Title: Klebsiella pneumoniae cysJ Sulfite reductase [NADPH] flavoprotein alpha-component [A6TD49]

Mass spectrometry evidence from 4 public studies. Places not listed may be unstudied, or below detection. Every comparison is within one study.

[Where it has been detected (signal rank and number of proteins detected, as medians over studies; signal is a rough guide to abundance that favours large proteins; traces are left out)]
• cultured cells  rank 850 of 1900 (4 studies, 48 to 1700)

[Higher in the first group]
• resistant vs sensitive strain, both grown with 5.8 µmol/L PaDBS1R1 [PaDBS1R1-resistant Klebsiella pneumoniae grown in LB medium vs PaDBS1R1-sensitive Klebsiella pneumoniae grown in LB medium]: 1.9x (n=3)

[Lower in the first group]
• PaDBS1R1 (5.8 µmol/L) vs untreated, in sensitive strain [PaDBS1R1-sensitive Klebsiella pneumoniae grown in LB medium]: 1.7x (n=3)